# Ribonuclease P protein subunit p21 (RPP21), Homo sapiens

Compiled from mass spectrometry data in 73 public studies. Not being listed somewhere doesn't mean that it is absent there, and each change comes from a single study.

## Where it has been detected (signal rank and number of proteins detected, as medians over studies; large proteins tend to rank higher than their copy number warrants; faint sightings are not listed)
* glioma stem cells; no. 1400 of 7000 (1 study)
* pancreatic cancer cells; no. 3100 of 6300 (1 study)
* H460 cells; no. 3400 of 6500 (1 study)
* Merkel cell carcinoma xenograft tumor (Homo sapiens with Mus musculus); no. 4500 of 11000 (1 study)
* LS174T cells; no. 3400 of 6000 (1 study)
* PSN1 cells; no. 4200 of 8900 (1 study)
* K562 cells; no. 4000 of 7700 (3 studies, 1000 to 5600)
* QBI-293 cells; no. 3800 of 7000 (1 study)
* jejunal enteroids; no. 3900 of 6700 (1 study)
* skin organoid epidermis; no. 4000 of 7100 (1 study)
* MCF7 cells; no. 4100 of 7200 (3 studies, 3700 to 4300)
* HEK293 cells; no. 4200 of 7500 (8 studies, middle half 3300 to 4900)
* RS4;11 cells; no. 3800 of 5800 (1 study)
* MEG-01 cells; no. 4300 of 7400 (1 study)
* HUVEC; no. 4600 of 8500 (1 study)
* LP-1 cells; no. 4500 of 8100 (1 study)
* HepG2 cells; no. 4300 of 7300 (3 studies, 3700 to 4700)
* MelJuSo cells; no. 4300 of 6700 (1 study)
* kidney endothelial cells; no. 4900 of 8500 (1 study)
* brain endothelial cells; no. 4900 of 8500 (1 study)
* SUM159PT cells; no. 4300 of 6400 (1 study)
* endothelial colony forming cells; no. 4900 of 8300 (1 study)
* iPSC-derived macrophages; no. 5300 of 9100 (1 study)
* Flp-In 293 cells; no. 4800 of 7700 (1 study)
* liver endothelial cells; no. 5100 of 8400 (1 study)
* cardiac endothelial cells; no. 5100 of 8400 (1 study)
* induced pluripotent stem cells; no. 5000 of 8000 (3 studies, 4300 to 6100)
* OPM-2 cells; no. 5100 of 8100 (1 study)
* A549 cells; no. 5000 of 7900 (3 studies, 4400 to 5100)
* lung endothelial cells; no. 5200 of 8500 (1 study)
* aortic endothelial cells; no. 5300 of 8600 (1 study)
* lymphoma cell lines; no. 5500 of 9100 (1 study)
* H441 cells; no. 5100 of 7700 (2 studies, 4700 to 5400)
* HCT116 cells; no. 5700 of 9700 (2 studies, 4200 to 7200)
* HAP1 cells; no. 5000 of 7600 (1 study)
* urothelial cells (Homo sapiens with BK polyomavirus); no. 5000 of 7500 (1 study)
* MV4-11 cells; no. 5000 of 7400 (1 study)
* HEK293 Flp-In cells; no. 5400 of 8400 (1 study)
* PANC-1 cells; no. 5400 of 8400 (3 studies, 3600 to 5500)
* HEK293T cells; no. 5300 of 7800 (4 studies, 1700 to 6100)
* head and neck squamous cell carcinoma tumor; no. 5700 of 9200 (1 study)
* urothelial cells; no. 5200 of 7500 (1 study)
* iPSC-derived neurons; no. 5500 of 8200 (2 studies, 5200 to 5700)
* blood outgrowth endothelial cells; no. 5600 of 8300 (1 study)
* LS180 cells; no. 6500 of 11000 (1 study)
* cultured cancer cells; no. 5700 of 8300 (1 study)
* SH-SY5Y cells; no. 5800 of 8400 (1 study)
* ovarian tumor; no. 6100 of 8900 (1 study)
* NCI-H929 cells; no. 5900 of 8500 (1 study)
* LNCaP cells; no. 6100 of 8800 (1 study)

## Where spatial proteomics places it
* nucleosol; MCF7 cells
* high-density nucleosol, including ribosome; U251 cells
* nucleus; HEK293 cells

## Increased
* 10 µM DUBTAC A1 (48 h) vs DMSO [human Huh7 cells]: 1.6× (n=3)
* day 7 of neuronal induction vs undifferentiated iPSCs [human iPSC-derived cells carrying doxycycline-inducible NGN2, cultured feeder-free]: 1.9× (n=3)
* day 14 of neuronal induction vs undifferentiated iPSCs [human iPSC-derived cells carrying doxycycline-inducible NGN2, cultured feeder-free]: 2.1× (n=3)
* day 7 of neuronal differentiation vs undifferentiated iPSCs [human KOLF2.1J iPSCs differentiated into neurons in culture]: 1.8× (n=5)
* day 10 of neuronal differentiation vs undifferentiated iPSCs [human KOLF2.1J iPSCs differentiated into neurons in culture]: 2.3× (n=5)
* day 14 of neuronal differentiation vs undifferentiated iPSCs [human KOLF2.1J iPSCs differentiated into neurons in culture]: 2× (n=5)
* day 21 of neuronal differentiation vs undifferentiated iPSCs [human KOLF2.1J iPSCs differentiated into neurons in culture]: 1.9× (n=5)
* day 4 of differentiation vs day 0 iPSCs [human Ff-I01 iPSCs differentiated into hepatocyte-like cells in 2D culture]: 2.2× (n=2)
* day 7 of differentiation vs day 0 iPSCs [human Ff-I01 iPSCs differentiated into hepatocyte-like cells in 2D culture]: 2× (n=3)
* day 59 duct-like organoids vs day 13 pancreatic progenitors [pancreatic cells differentiated in vitro from human embryonic stem cell line HUES8]: 1.4× (n=3)
* aging vs control [human WI-38 fibroblast cells]: 1.9×

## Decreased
* IFN-beta deltaS13 10x vs mock [human A549 lung epithelial cells carrying an ISG15-promoter Renilla reporter (AIR cells)]: 1.6× (n=3)
* cortical organoids (IDMA medium) vs undifferentiated iPSCs [10-week cortical organoids differentiated from human induced pluripotent stem cells vs human induced pluripotent stem cells (UCLiOO017-A-1 line)]: quantified only in iPSC (n=3)
* chronic heat stress 39 °C for 4 days vs 37 °C, wild type [human HEK293T cells]: 1.6× (n=3)
* A-83-01 vs no inhibitor, both with TGFb [human LX2 hepatic stellate cells]: 1.7× (n=3)
* day 8 vs day 0 of neuronal induction, 2D culture [human ReNcell neural stem cells differentiated into neurons]: 2× (n=2)
* day 18 vs day 0 of neuronal induction, 2D culture [human ReNcell neural stem cells differentiated into neurons]: 2.5× (n=2)
* day 3 vs day 0 of neuronal induction, 3D culture [human ReNcell neural stem cells differentiated into neurons]: 1.6× (n=2)
* day 8 vs day 0 of neuronal induction, 3D culture [human ReNcell neural stem cells differentiated into neurons]: 2.1× (n=2)
* day 18 vs day 0 of neuronal induction, 3D culture [human ReNcell neural stem cells differentiated into neurons]: 3.6× (n=2)
* temozolomide for 6 days vs untreated [human U251 glioblastoma cells under continuous temozolomide treatment]: 3.1× (n=5)

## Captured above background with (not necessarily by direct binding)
* H1.2 pull-down vs empty beads [Strep-Tactin pull-downs from human HEK293T cell lysate]: quantified only in H1.2 (n=3)
* TurboID-TRIM52 pull-down vs TurboID-EGFP pull-down, both with epoxomicin [streptavidin pull-downs of biotinylated proteins from human RKO cells expressing TurboID-TRIM52 vs streptavidin pull-downs of biotinylated proteins from human RKO cells expressing TurboID-EGFP]: quantified only in TRIM52 epoxomicin (n=3)

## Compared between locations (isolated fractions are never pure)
* nucleus vs cytosol, resting cells [Homo sapiens CD4+ T cells]: 1.9× lower (n=3)
* membrane/organelle fraction vs cytosol, resting cells [Homo sapiens CD4+ T cells]: 1.5× lower (n=3)